**Gallus gallus NP_001135862.1 – 26S proteasome non-ATPase regulatory subunit 4**

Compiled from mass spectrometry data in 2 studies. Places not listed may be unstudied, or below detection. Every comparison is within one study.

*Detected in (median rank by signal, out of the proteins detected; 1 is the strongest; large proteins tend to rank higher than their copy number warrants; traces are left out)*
DF-1 cells  no. 630 of 2800 (1 study)
DF-1 cells (Gallus gallus with Infectious bursal disease virus)  no. 640 of 2900 (1 study)
upper beak epithelium  no. 470 of 1500 (1 study)
egg tooth  no. 560 of 1400 (1 study)